Title: FLOT1 Flotillin, Danio rerio

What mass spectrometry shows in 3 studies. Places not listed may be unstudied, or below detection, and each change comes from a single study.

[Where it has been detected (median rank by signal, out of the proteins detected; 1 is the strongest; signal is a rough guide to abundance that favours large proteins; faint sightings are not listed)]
- embryo; no. 250 of 7700 (1 study)
- larva; no. 290 of 6000 (1 study)
- liver; no. 840 of 5200 (1 study)